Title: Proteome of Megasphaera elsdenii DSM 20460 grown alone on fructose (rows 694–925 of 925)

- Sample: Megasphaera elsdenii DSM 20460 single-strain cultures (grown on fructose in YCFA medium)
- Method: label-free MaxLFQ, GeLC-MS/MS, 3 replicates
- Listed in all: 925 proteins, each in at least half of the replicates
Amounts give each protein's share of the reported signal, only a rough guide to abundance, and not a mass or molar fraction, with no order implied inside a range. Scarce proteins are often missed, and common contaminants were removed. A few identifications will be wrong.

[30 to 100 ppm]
- AVO73485.1 (tRNA (uridine(34)/cytosine(34)/5-carboxymethylaminomethyluridine(34)-2'-O)-methyltransferase TrmL)
- AVO73515.1 (tRNA (N(6)-L-threonylcarbamoyladenosine(37)-C(2))-methylthiotransferase MtaB)
- AVO73541.1 (hypothetical protein C6362_00440)
- AVO73560.1 (bifunctional riboflavin kinase/FAD synthetase)
- AVO73564.1 (translation initiation factor IF-2)
- AVO73582.1 (DNA polymerase I)
- AVO73588.1 (23S rRNA (guanosine(2251)-2'-O)-methyltransferase RlmB)
- AVO73595.1 ((deoxy)nucleoside triphosphate pyrophosphohydrolase)
- AVO73599.1 (CRISPR system precrRNA processing endoribonuclease RAMP protein Cas6)
- AVO73617.1 (CtsR family transcriptional regulator)
- AVO73635.1 (alpha/beta hydrolase)
- AVO73642.1 (pyruvate kinase)
- AVO73645.1 (peptidase T)
- AVO73683.1 (CBS domain-containing protein)
- AVO73692.1 (tRNA (adenosine(37)-N6)-threonylcarbamoyltransferase complex transferase subunit TsaD)
- AVO73732.1 (efflux RND transporter periplasmic adaptor subunit)
- AVO73753.1 (phosphonate ABC transporter substrate-binding protein)
- AVO73774.1 (LPS export ABC transporter ATP-binding protein)
- AVO73787.1 (UDP-3-O-[3-hydroxymyristoyl] N-acetylglucosamine deacetylase)
- AVO73794.1 (4-(cytidine 5'-diphospho)-2-C-methyl-D-erythritol kinase)
- AVO73802.1 (DNA-binding response regulator)
- AVO73823.1 (tRNA dihydrouridine synthase DusB)
- AVO73824.1 (type III pantothenate kinase)
- AVO73841.1 (RnfABCDGE type electron transport complex subunit D)
- AVO73855.1 (aldehyde oxidase)
- AVO73873.1 (hypothetical protein C6362_02310)
- AVO73914.1 (imidazoleglycerol-phosphate dehydratase HisB)
- AVO73915.1 (histidinol-phosphate transaminase)
- AVO73935.1 (tryptophan synthase subunit alpha)
- AVO73939.1 (anthranilate phosphoribosyltransferase)
- AVO73950.1 (bifunctional UDP-N-acetylglucosamine diphosphorylase/glucosamine-1-phosphate N-acetyltransferase GlmU)
- AVO73972.1 (helicase-exonuclease AddAB subunit AddA)
- AVO73996.1 (4,5-DOPA dioxygenase extradiol)
- AVO74011.1 (PTS glucose transporter subunit IIA)
- AVO74014.1 (glycerol dehydrogenase)
- AVO74021.1 (acyl carrier protein)
- AVO74025.1 (AMP-binding protein)
- AVO74043.1 (LysR family transcriptional regulator)
- AVO74066.1 (thymidylate kinase)
- AVO74110.1 ([FeFe] hydrogenase H-cluster maturation GTPase HydF)
- AVO74134.1 (zinc-ribbon domain-containing protein)
- AVO74154.1 (hydratase)
- AVO74157.1 (NAD(P)H-dependent glycerol-3-phosphate dehydrogenase)
- AVO74161.1 (DNA topoisomerase (ATP-hydrolyzing) subunit B)
- AVO74229.1 (hypothetical protein C6362_04335)
- AVO74231.1 (phosphoribosylformylglycinamidine synthase)
- AVO74264.1 (putative aminohydrolase SsnA)
- AVO74265.1 (putative selenate reductase subunit YgfK)
- AVO74293.1 (lipolytic enzyme)
- AVO74309.1 (DUF445 domain-containing protein)
- AVO74345.1 (LacI family transcriptional regulator)
- AVO74366.1 (MetQ/NlpA family ABC transporter substrate-binding protein)
- AVO74378.1 (ArsR family transcriptional regulator)
- AVO74409.1 (fructose-bisphosphatase class III)
- AVO74413.1 (DNA-directed RNA polymerase subunit beta')
- AVO74466.1 (nucleotide sugar dehydrogenase)
- AVO74491.1 (carbamoyl-phosphate synthase large subunit)
- AVO74515.1 (L-sorbose 1-phosphate reductase)
- AVO74527.1 (glutamine--fructose-6-phosphate transaminase (isomerizing))
- AVO74535.1 (RluA family pseudouridine synthase)
- AVO74543.1 (phosphoglycerate dehydrogenase)
- AVO74560.1 (hypothetical protein C6362_06235)
- AVO74597.1 (valine--tRNA ligase)
- AVO74641.1 (exodeoxyribonuclease VII small subunit)
- AVO74643.1 (TlyA family rRNA (cytidine-2'-O)-methyltransferase)
- AVO74658.1 (hypothetical protein C6362_06795)
- AVO74680.1 (hypothetical protein C6362_06915)
- AVO74681.1 (hemerythrin)
- AVO74690.1 (hypothetical protein C6362_06980)
- AVO74694.1 (hypothetical protein C6362_07005)
- AVO74696.1 (XRE family transcriptional regulator)
- AVO74756.1 (acetolactate synthase large subunit)
- AVO74776.1 (radical SAM protein)
- AVO74793.1 (transcriptional repressor NrdR)
- AVO74796.1 (HAD family hydrolase)
- AVO74804.1 (phenylalanine--tRNA ligase subunit beta)
- AVO74808.1 (endopeptidase La)
- AVO74831.1 (UPF0365 family protein)
- AVO74839.1 (hypothetical protein C6362_07780)
- AVO74855.1 (flavodoxin)
- AVO74867.1 (tRNA guanosine(34) transglycosylase Tgt)
- AVO74879.1 (metal ABC transporter substrate-binding protein)
- AVO74925.1 (S-layer homology domain-containing protein)
- AVO74936.1 (ATP-dependent sacrificial sulfur transferase LarE)
- AVO74967.1 (CoA pyrophosphatase)
- AVO75070.1 (hypothetical protein C6362_09070)
- AVO75098.1 (type I-C CRISPR-associated protein Cas8c/Csd1)
- AVO75106.1 (peptidase S58 family protein)
- AVO75118.1 (1,4-alpha-glucan branching protein GlgB)
- AVO75123.1 (cysteine desulfurase)
- AVO75133.1 (hypothetical protein C6362_09410)
- AVO75174.1 (XRE family transcriptional regulator)
- AVO75180.1 (hypothetical protein C6362_09650)
- AVO75204.1 (NAD-dependent DNA ligase LigA)
- AVO75205.1 (glucose-1-phosphate thymidylyltransferase)
- AVO75225.1 (hydroxymethylbilane synthase)
- AVO75267.1 (PHP domain-containing protein)
- AVO75303.1 (hypothetical protein C6362_10305)
- AVO75307.1 (adenosylmethionine decarboxylase)
- AVO75344.1 (methylated-DNA--[protein]-cysteine S-methyltransferase)
- AVO75347.1 (S-methyl-5-thioribose-1-phosphate isomerase)
- AVO75374.1 (anaerobic sulfite reductase subunit B)
- AVO75422.1 (NAD(P)H-dependent oxidoreductase)
- AVO75480.1 (exopolyphosphatase)
- AVO75483.1 (septum formation inhibitor Maf)
- AVO75542.1 (tRNA (adenosine(37)-N6)-dimethylallyltransferase MiaA)
- AVO75591.1 (molybdate ABC transporter substrate-binding protein)
- CCC72386.1 (putative uncharacterized protein)
- CCC72489.1 (peptidyl-tRNA hydrolase)
- CCC73083.1 (D-methionine-binding lipoprotein metQ)
- WP_014015054.1 (HAD family hydrolase)
- WP_014015279.1 (uracil-DNA glycosylase family protein)
- WP_014016100.1 (2-amino-4-hydroxy-6-hydroxymethyldihydropteridine diphosphokinase)
- WP_014016309.1 (aminotransferase class I/II-fold pyridoxal phosphate-dependent enzyme)

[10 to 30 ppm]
- AVO73536.1 (YigZ family protein)
- AVO73542.1 (DNA integration/recombination/inversion protein)
- AVO73565.1 (50S ribosomal protein L7ae)
- AVO73605.1 (CRISPR-associated endonuclease Cas2)
- AVO73625.1 (nucleotidyltransferase)
- AVO73626.1 (nucleotidyltransferase domain-containing protein)
- AVO73656.1 (flavodoxin family protein)
- AVO73694.1 (tRNA (adenosine(37)-N6)-threonylcarbamoyltransferase complex dimerization subunit type 1 TsaB)
- AVO73701.1 (LD-carboxypeptidase)
- AVO73713.1 (5'/3'-nucleotidase SurE)
- AVO73726.1 (penicillin-binding protein 1A)
- AVO73744.1 (SAM-dependent DNA methyltransferase)
- AVO73775.1 (LPS export ABC transporter periplasmic protein LptC)
- AVO73810.1 (tRNA pseudouridine(38-40) synthase TruA)
- AVO73813.1 (energy-coupling factor transporter ATPase)
- AVO73888.1 (amino acid ABC transporter substrate-binding protein)
- AVO73892.1 (hypothetical protein C6362_02410)
- AVO73910.1 (bifunctional phosphoribosyl-AMP cyclohydrolase/phosphoribosyl-ATP diphosphatase HisIE)
- AVO73938.1 (indole-3-glycerol phosphate synthase TrpC)
- AVO73982.1 (glutamate synthase large subunit)
- AVO73985.1 (radical SAM protein)
- AVO73997.1 (hypothetical protein C6362_03020)
- AVO74008.1 (thioesterase)
- AVO74032.1 (transcriptional regulator)
- AVO74081.1 (nucleotidyltransferase)
- AVO74087.1 (DNA gyrase subunit A)
- AVO74132.1 (polyphosphate kinase 2 family protein)
- AVO74173.1 (tRNA uridine-5-carboxymethylaminomethyl(34) synthesis enzyme MnmG)
- AVO74193.1 (DNA-binding response regulator)
- AVO74219.1 (HIT family protein)
- AVO74223.1 (transcriptional regulator)
- AVO74266.1 (dihydropyrimidinase)
- AVO74267.1 (selenium-dependent xanthine dehydrogenase)
- AVO74312.1 (radical SAM protein)
- AVO74334.1 (hydrolase)
- AVO74339.1 (aminotransferase class V-fold PLP-dependent enzyme)
- AVO74356.1 (N-acetylmuramic acid 6-phosphate etherase)
- AVO74360.1 (tetratricopeptide repeat protein)
- AVO74365.1 (exonuclease)
- AVO74401.1 (cupin domain-containing protein)
- AVO74405.1 (carbon-nitrogen family hydrolase)
- AVO74414.1 (50S ribosomal protein L7ae-like protein)
- AVO74493.1 (N-acetyl-gamma-glutamyl-phosphate reductase)
- AVO74524.1 (hypothetical protein C6362_06005)
- AVO74532.1 (DNA-binding response regulator)
- AVO74552.1 (ABC transporter ATP-binding protein)
- AVO74559.1 (hypothetical protein C6362_06230)
- AVO74563.1 (hypothetical protein C6362_06250)
- AVO74606.1 (hypothetical protein C6362_06515)
- AVO74610.1 (restriction endonuclease)
- AVO74622.1 (histidine phosphatase family protein)
- AVO74624.1 (nitroreductase)
- AVO74637.1 (hypothetical protein C6362_06685)
- AVO74666.1 (PDZ domain-containing protein)
- AVO74669.1 (formate dehydrogenase)
- AVO74693.1 (DNA damage-inducible protein D)
- AVO74746.1 (hypothetical protein C6362_07290)
- AVO74765.1 (GTP cyclohydrolase I FolE)
- AVO74809.1 (YihA family ribosome biogenesis GTP-binding protein)
- AVO74810.1 (thioredoxin)
- AVO74835.1 (asparaginase)
- AVO74838.1 (HAD family hydrolase)
- AVO74840.1 (UTP--glucose-1-phosphate uridylyltransferase)
- AVO74845.1 (nucleoside kinase)
- AVO74854.1 (carboxymuconolactone decarboxylase family protein)
- AVO74889.1 (MBL fold metallo-hydrolase)
- AVO74937.1 (endonuclease III)
- AVO74983.1 (NAD(+) synthase)
- AVO75043.1 (hypothetical protein C6362_08930)
- AVO75051.1 (bifunctional (p)ppGpp synthetase/guanosine-3',5'-bis(diphosphate) 3'-pyrophosphohydrolase)
- AVO75072.1 (hypothetical protein C6362_09080)
- AVO75078.1 (ArsR family transcriptional regulator)
- AVO75117.1 (glycogen/starch/alpha-glucan phosphorylase)
- AVO75175.1 (elongation factor 4)
- AVO75230.1 (gluconate permease)
- AVO75273.1 (efflux RND transporter periplasmic adaptor subunit)
- AVO75281.1 (polyphosphate kinase 1)
- AVO75301.1 (acyl-CoA thioesterase)
- AVO75306.1 (metallophosphoesterase)
- AVO75308.1 (class II aldolase/adducin family protein)
- AVO75314.1 (type I-F CRISPR-associated endoribonuclease Cas6/Csy4)
- AVO75329.1 (Stk1 family PASTA domain-containing Ser/Thr kinase)
- AVO75363.1 (cysteine synthase A)
- AVO75461.1 (chorismate mutase)
- AVO75520.1 (penicillin-binding protein 2)
- AVO75526.1 (type II toxin-antitoxin system HicB family antitoxin)
- AVO75633.1 (DUF370 domain-containing protein)
- AVO75640.1 (flavodoxin)
- CCC73538.1 (cupin superfamily barrel domain protein)
- CCC73759.1 (radical SAM domain protein)
- WP_014014991.1 (phosphatidylserine decarboxylase)
- WP_014015062.1 (LpxI family protein)
- WP_014015506.1 (DUF4446 family protein)
- WP_014015813.1 (aminotransferase class III-fold pyridoxal phosphate-dependent enzyme)
- WP_014016222.1 (response regulator)
- WP_014016272.1 (low molecular weight phosphotyrosine protein phosphatase)
- WP_014016636.1 (type II toxin-antitoxin system prevent-host-death family antitoxin)
- WP_014017014.1 (hypothetical protein)
- WP_071821844.1 (NCS2 family permease, partial)

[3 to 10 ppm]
- AVO73583.1 (hypothetical protein C6362_00660)
- AVO73585.1 (ribonuclease R)
- AVO73686.1 (amino acid permease)
- AVO73693.1 (ribosomal-protein-alanine N-acetyltransferase)
- AVO73702.1 (peptide ABC transporter substrate-binding protein)
- AVO74192.1 (nucleotidyltransferase)
- AVO74555.1 (hypothetical protein C6362_06200)
- AVO74647.1 (DNA repair protein RecN)
- AVO75002.1 (holo-[acyl-carrier-protein] synthase)
- AVO75105.1 (dCTP deaminase)
- AVO75246.1 (peptide chain release factor 3)
- AVO75309.1 (DUF814 domain-containing protein)
- AVO75415.1 (carboxylesterase)
- AVO75557.1 (VanW domain-containing protein)
- CCC72729.1 (putative OxaA-like protein)
- WP_014016112.1 (aldehyde dehydrogenase family protein)
- WP_014017050.1 (multidrug efflux RND transporter permease subunit)

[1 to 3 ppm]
- AVO73722.1 (phosphohydrolase)
- AVO74920.1 (endonuclease MutS2)